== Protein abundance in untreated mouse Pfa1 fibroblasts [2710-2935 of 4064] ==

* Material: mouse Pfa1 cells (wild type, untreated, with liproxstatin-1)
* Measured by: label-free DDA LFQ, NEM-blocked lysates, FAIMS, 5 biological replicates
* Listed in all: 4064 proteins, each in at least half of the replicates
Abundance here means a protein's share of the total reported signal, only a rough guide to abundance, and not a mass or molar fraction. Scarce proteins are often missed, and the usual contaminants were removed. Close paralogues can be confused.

Rank	Gene name	Protein name	Amount (ppm)	Seen in
2710	Ogdhl	2-oxoglutarate dehydrogenase-like, mitochondrial	23	5/5
2711	Gtf2e2	General transcription factor IIE subunit 2	23	4/5
2712	Ppm1b	Protein phosphatase 1B	23	4/5
2713	Mrpl41	Large ribosomal subunit protein mL41	23	4/5
2714	Phax	Phosphorylated adapter RNA export protein	23	5/5
2715	Q6PIU9	Uncharacterized protein FLJ45252 homolog	23	5/5
2716	Myo1e	Unconventional myosin-Ie	23	5/5
2717	Cenpe	Centromere-associated protein E	23	4/5
2718	Stk24	Serine/threonine-protein kinase 24	23	5/5
2719	Farp1	FERM, ARHGEF and pleckstrin domain-containing protein 1	23	5/5
2720	Tubgcp4	Gamma-tubulin complex component 4	23	4/5
2721	Ube2e2/Ube2e3/Ube2e1	Ubiquitin-conjugating enzyme E2 E2	23	4/5
2722	Ifrd1	Interferon-related developmental regulator 1	23	5/5
2723	Atg2b	Autophagy-related protein 2 homolog B	23	3/5
2724	Arid1a	AT-rich interactive domain-containing protein 1A	23	5/5
2725	Ap2s1	AP-2 complex subunit sigma	23	4/5
2726	Nfya	Nuclear transcription factor Y subunit alpha	23	4/5
2727	Itpr3	Inositol 1,4,5-trisphosphate-gated calcium channel ITPR3	23	4/5
2728	Cul7	Cullin-7	23	4/5
2729	Pcyox1l	Prenylcysteine oxidase 1-like	23	5/5
2730	Cit	Citron Rho-interacting kinase	23	5/5
2731	Tbl1xr1	F-box-like/WD repeat-containing protein TBL1XR1	23	4/5
2732	Mrps11	Small ribosomal subunit protein uS11m	23	4/5
2733	Abcc1	Multidrug resistance-associated protein 1	23	5/5
2734	Hook3	Protein Hook homolog 3	23	5/5
2735	Ndufa5	NADH dehydrogenase [ubiquinone] 1 alpha subcomplex subunit 5	23	4/5
2736	Rwdd1	RWD domain-containing protein 1	23	4/5
2737	Ly75	Lymphocyte antigen 75	23	4/5
2738	Dcaf13	DDB1- and CUL4-associated factor 13	23	4/5
2739	Gm21992	RNA-binding protein 14	23	4/5
2740	Mrpl23	Large ribosomal subunit protein uL23m	23	4/5
2741	Rnf20	E3 ubiquitin-protein ligase BRE1A	23	5/5
2742	Wdr6	tRNA (34-2'-O)-methyltransferase regulator WDR6	23	4/5
2743	Sh3pxd2b	SH3 and PX domain-containing protein 2B	23	5/5
2744	Zgpat	Zinc finger CCCH-type with G patch domain-containing protein	23	4/5
2745	Synj2bp	Synaptojanin-2-binding protein	23	5/5
2746	Sfxn3	Sideroflexin-3	23	5/5
2747	Gnao1	Guanine nucleotide-binding protein G(o) subunit alpha	23	3/5
2748	Ppa2	Inorganic pyrophosphatase 2, mitochondrial	23	4/5
2749	Macf1	Microtubule-actin cross-linking factor 1, isoforms 1/2/3/4	23	5/5
2750	Ciao2b	Cytosolic iron-sulfur assembly component 2B	23	4/5
2751	Ppp1r21	Protein phosphatase 1 regulatory subunit 21	23	4/5
2752	Ecd	Protein ecdysoneless homolog	23	4/5
2753	Stam	Signal transducing adapter molecule 1	23	4/5
2754	Zdhhc20	Palmitoyltransferase ZDHHC20	22	5/5
2755	Rybp	RING1 and YY1-binding protein	22	4/5
2756	Ate1	Arginyl-tRNA--protein transferase 1	22	4/5
2757	Tm9sf4	Transmembrane 9 superfamily member 4	22	4/5
2758	Tradd	Tumor necrosis factor receptor type 1-associated DEATH domain protein	22	3/5
2759	Mrps30	Large ribosomal subunit protein mL65	22	4/5
2760	Prkacb	cAMP-dependent protein kinase catalytic subunit beta	22	4/5
2761	Snap47	Synaptosomal-associated protein 47	22	4/5
2762	Med19	Mediator of RNA polymerase II transcription subunit 19	22	3/5
2763	Rbm26	RNA-binding protein 26	22	5/5
2764	Derl2	Derlin-2	22	4/5
2765	Fam111a	Serine protease FAM111A	22	4/5
2766	Scrib	Protein scribble homolog	22	3/5
2767	Slc2a1	Solute carrier family 2, facilitated glucose transporter member 1	22	4/5
2768	Plekhf1	Pleckstrin homology domain-containing family F member 1	22	5/5
2769	Gemin4	Gem (Nuclear organelle) associated protein 4	22	4/5
2770	Odr4	Protein odr-4 homolog	22	3/5
2771	Dhps	Deoxyhypusine synthase	22	5/5
2772	Nup58	Nucleoporin p58/p45	22	4/5
2773	Ilvbl	2-hydroxyacyl-CoA lyase 2	22	5/5
2774	Dpf2	Zinc finger protein ubi-d4	22	4/5
2775	Bag1	BAG family molecular chaperone regulator 1	22	3/5
2776	Eef1akmt4/Eef1akmt4-Ece2	EEF1A lysine methyltransferase 4	22	5/5
2777	Zcrb1	Zinc finger CCHC-type and RNA-binding motif-containing protein 1	22	3/5
2778	Ttk	Dual specificity protein kinase TTK	22	4/5
2779	Smtn	Smoothelin	22	5/5
2780	Mpi	Mannose-6-phosphate isomerase	22	4/5
2781	Foxk2	Forkhead box protein K2	22	4/5
2782	Rbm38/Rbm24	RNA-binding protein 38	22	4/5
2783	Pggt1b	Geranylgeranyl transferase type-1 subunit beta	22	4/5
2784	Fbxo22	F-box only protein 22	22	5/5
2785	RtcA	RNA 3'-terminal phosphate cyclase	22	4/5
2786	Stat5b/Stat5a	Signal transducer and activator of transcription 5B	22	5/5
2787	Efl1	Elongation factor-like GTPase 1	22	4/5
2788	Trappc12	Trafficking protein particle complex subunit 12	22	4/5
2789	Rrp7a	Ribosomal RNA-processing protein 7 homolog A	22	4/5
2790	Arl2	ADP-ribosylation factor-like protein 2	22	5/5
2791	Rdh13	Retinol dehydrogenase 13	22	4/5
2792	Ints14	Integrator complex subunit 14	22	4/5
2793	Uba5	Ubiquitin-like modifier-activating enzyme 5	22	3/5
2794	Tars2	Threonine--tRNA ligase, mitochondrial	22	5/5
2795	Atf1	Cyclic AMP-dependent transcription factor ATF-1	22	3/5
2796	Arhgap17	Rho GTPase-activating protein 17	22	5/5
2797	Anapc4	Anaphase-promoting complex subunit 4	22	3/5
2798	Creb1	Cyclic AMP-responsive element-binding protein 1	22	5/5
2799	Akt1	RAC-alpha serine/threonine-protein kinase	22	3/5
2800	Mrc2	C-type mannose receptor 2	22	4/5
2801	Ndufb5	NADH dehydrogenase [ubiquinone] 1 beta subcomplex subunit 5, mitochondrial	22	4/5
2802	Yju2	Splicing factor YJU2	22	3/5
2803	Ascc2	Activating signal cointegrator 1 complex subunit 2	21	4/5
2804	Trmt5	tRNA (guanine(37)-N(1))-methyltransferase	21	5/5
2805	Tubgcp2	Gamma-tubulin complex component 2	21	5/5
2806	Stx18	Syntaxin-18	21	5/5
2807	Cdc42bpb	Serine/threonine-protein kinase MRCK beta	21	5/5
2808	Qrich1	Transcriptional regulator QRICH1	21	5/5
2809	Kat7	Histone acetyltransferase KAT7	21	4/5
2810	Skic2	Superkiller complex protein 2	21	4/5
2811	Fndc3b	Fibronectin type III domain-containing protein 3B	21	4/5
2812	Ap3s1	AP-3 complex subunit sigma-1	21	5/5
2813	Steep1	STING ER exit protein	21	3/5
2814	Acbd3	Golgi resident protein GCP60	21	5/5
2815	Ppp2r2d	Serine/threonine-protein phosphatase 2A 55 kDa regulatory subunit B delta isoform	21	4/5
2816	Csnk1d/Csnk1e	Casein kinase I isoform delta	21	4/5
2817	Armc8	Armadillo repeat-containing protein 8	21	4/5
2818	Eif4e2	Eukaryotic translation initiation factor 4E type 2	21	3/5
2819	Mmp14	Matrix metalloproteinase-14	21	5/5
2820	Tfip11	Tuftelin-interacting protein 11	21	4/5
2821	Tbcc	Tubulin-specific chaperone C	21	4/5
2822	Mon2	Protein MON2 homolog	21	5/5
2823	Ndufaf1	Complex I intermediate-associated protein 30, mitochondrial	21	4/5
2824	Eml4	Echinoderm microtubule-associated protein-like 4	21	5/5
2825	Pola2	DNA polymerase alpha subunit B	21	3/5
2826	Gng12	Guanine nucleotide-binding protein G(I)/G(S)/G(O) subunit gamma-12	21	5/5
2827	Zbtb8os	Protein archease	21	4/5
2828	Ube2j1	Ubiquitin-conjugating enzyme E2 J1	21	5/5
2829	Fpgs	Folylpolyglutamate synthase, mitochondrial	21	4/5
2830	Wbp2	WW domain-binding protein 2	21	5/5
2831	Atf7ip	Activating transcription factor 7-interacting protein 1	21	5/5
2832	Tom1l2	TOM1-like protein 2	21	5/5
2833	Oxa1l	Mitochondrial inner membrane protein OXA1L	21	3/5
2834	Cpd	Carboxypeptidase D	21	5/5
2835	Dcun1d1	DCN1-like protein 1	21	3/5
2836	Vps28	Vacuolar protein sorting-associated protein 28 homolog	21	3/5
2837	Cops7b	COP9 signalosome complex subunit 7b	21	4/5
2838	Trappc5	Trafficking protein particle complex subunit 5	21	3/5
2839	Ppp4c	Serine/threonine-protein phosphatase 4 catalytic subunit	21	3/5
2840	Limd1	LIM domain-containing protein 1	21	4/5
2841	Tex10	Testis-expressed protein 10	21	5/5
2842	Akr7a2	Aflatoxin B1 aldehyde reductase member 2	21	4/5
2843	Gemin6	Gem-associated protein 6	21	4/5
2844	Naf1	H/ACA ribonucleoprotein complex non-core subunit NAF1	21	4/5
2845	Tbc1d8b	TBC1 domain family member 8B	21	4/5
2846	Rlim	E3 ubiquitin-protein ligase RLIM	21	5/5
2847	Trappc8	Trafficking protein particle complex 8	21	4/5
2848	Trappc3	Trafficking protein particle complex subunit 3	21	3/5
2849	Ercc3	General transcription and DNA repair factor IIH helicase/translocase subunit XPB	21	3/5
2850	Axl	Tyrosine-protein kinase receptor UFO	21	4/5
2851	Vti1b	Vesicle transport through interaction with t-SNAREs homolog 1B	21	4/5
2852	Eloa	Elongin-A	21	5/5
2853	Haus5	HAUS augmin-like complex subunit 5	21	4/5
2854	Slc30a7	Zinc transporter 7	21	3/5
2855	Slc11a2	Natural resistance-associated macrophage protein 2	21	3/5
2856	Pogz	Pogo transposable element with ZNF domain	21	5/5
2857	Fkbp5	Peptidyl-prolyl cis-trans isomerase FKBP5	21	5/5
2858	Emc4	ER membrane protein complex subunit 4	21	5/5
2859	Mecr	Enoyl-[acyl-carrier-protein] reductase, mitochondrial	21	3/5
2860	Gabarapl2	Gamma-aminobutyric acid receptor-associated protein-like 2	21	3/5
2861	Xdh	Xanthine dehydrogenase/oxidase	21	4/5
2862	Pgm3	Phosphoacetylglucosamine mutase	21	4/5
2863	Chlsn	Cholesin	21	4/5
2864	Jak1	Tyrosine-protein kinase JAK1	21	4/5
2865	Itsn1	Intersectin-1	21	4/5
2866	Gna11	Guanine nucleotide-binding protein subunit alpha-11	21	4/5
2867	Chpf	Chondroitin sulfate synthase 2	21	3/5
2868	Dpm1	Dolichol-phosphate mannosyltransferase subunit 1	21	3/5
2869	Tbce	Tubulin-specific chaperone E	20	4/5
2870	Mrps7	Small ribosomal subunit protein uS7m	20	4/5
2871	Arhgef40	Rho guanine nucleotide exchange factor 40	20	5/5
2872	Cldnd1	Claudin domain-containing protein 1	20	3/5
2873	Gtf2e1	General transcription factor IIE subunit 1	20	4/5
2874	Smc5	Structural maintenance of chromosomes protein 5	20	4/5
2875	Ess2	Splicing factor ESS-2 homolog	20	4/5
2876	Rc3h1	Roquin-1	20	4/5
2877	Cetn2	Centrin-2	20	4/5
2878	Lsm1	U6 snRNA-associated Sm-like protein LSm1	20	4/5
2879	Csk	Tyrosine-protein kinase CSK	20	3/5
2880	Srpra	Signal recognition particle receptor subunit alpha	20	5/5
2881	Ramac	RNA guanine-N7 methyltransferase activating subunit	20	4/5
2882	Tom1l1	TOM1-like protein 1	20	5/5
2883	Gins2	DNA replication complex GINS protein PSF2	20	3/5
2884	Filip1l	Filamin A-interacting protein 1-like	20	4/5
2885	Znf638	Zinc finger protein 638	20	5/5
2886	Phactr4	Phosphatase and actin regulator 4	20	5/5
2887	Surf6	Surfeit locus protein 6	20	3/5
2888	Eny2	Transcription and mRNA export factor ENY2	20	3/5
2889	Znf512	Zinc finger protein 512	20	4/5
2890	Eed	Polycomb protein EED	20	3/5
2891	Commd3	COMM domain-containing protein 3	20	4/5
2892	Slc35b2	Adenosine 3'-phospho 5'-phosphosulfate transporter 1	20	4/5
2893	Ppig	Peptidyl-prolyl cis-trans isomerase G	20	5/5
2894	Kifbp	KIF-binding protein	20	4/5
2895	Top3b	DNA topoisomerase 3-beta-1	20	4/5
2896	Asah1	Acid ceramidase	20	4/5
2897	Mrpl40	Large ribosomal subunit protein mL40	20	4/5
2898	Ubr1	E3 ubiquitin-protein ligase UBR1	20	4/5
2899	Itm2b	Integral membrane protein 2B	20	3/5
2900	Wdr70	WD repeat-containing protein 70	20	5/5
2901	Taok1	Serine/threonine-protein kinase TAO1	20	4/5
2902	Myo5a	Unconventional myosin-Va	20	4/5
2903	Vps25	Vacuolar protein-sorting-associated protein 25	20	4/5
2904	Exoc5	Exocyst complex component 5	20	4/5
2905	Pip4k2b	Phosphatidylinositol 5-phosphate 4-kinase type-2 beta	20	5/5
2906	Nhlrc2	NHL repeat-containing protein 2	20	5/5
2907	Sec16a	Protein transport protein Sec16A	20	5/5
2908	Ints4	Integrator complex subunit 4	20	4/5
2909	Pmm1	Phosphomannomutase 1	20	5/5
2910	Dmap1	DNA methyltransferase 1-associated protein 1	20	4/5
2911	Utp25	U3 small nucleolar RNA-associated protein 25 homolog	20	3/5
2912	Alg2	Alpha-1,3/1,6-mannosyltransferase ALG2	20	4/5
2913	Rrp8	Ribosomal RNA-processing protein 8	20	4/5
2914	Kdm1a	Lysine-specific histone demethylase 1A	20	4/5
2915	Ppp1r9b	Neurabin-2	20	4/5
2916	Mms19	MMS19 nucleotide excision repair protein homolog	20	4/5
2917	Chd1	Chromodomain-helicase-DNA-binding protein 1	20	4/5
2918	Ndufb11	NADH dehydrogenase [ubiquinone] 1 beta subcomplex subunit 11, mitochondrial	20	3/5
2919	Mmp2	72 kDa type IV collagenase	20	3/5
2920	Itch	E3 ubiquitin-protein ligase Itchy	20	4/5
2921	Ank2	Ankyrin 2, brain	20	4/5
2922	Rbm42	RNA-binding protein 42	20	4/5
2923	Nsrp1	Nuclear speckle splicing regulatory protein 1	20	5/5
2924	Ndufc2	NADH dehydrogenase [ubiquinone] 1 subunit C2	20	3/5
2925	Dock11	Dedicator of cytokinesis protein 11	20	5/5
2926	Ncstn	Nicastrin	20	4/5
2927	Ppfia1	Ppfia1 protein	20	4/5
2928	Eml1	Echinoderm microtubule-associated protein-like 1	20	5/5
2929	Add1	Alpha-adducin	19	5/5
2930	Dhrs13	Dehydrogenase/reductase SDR family member 13	19	4/5
2931	Ddr2	Discoidin domain-containing receptor 2	19	5/5
2932	Mlh1	DNA mismatch repair protein Mlh1	19	4/5
2933	Rhox5	Homeobox protein Rhox5	19	4/5
2934	Pcyt1a	Choline-phosphate cytidylyltransferase A	19	3/5
2935	Cisd2	CDGSH iron-sulfur domain-containing protein 2	19	3/5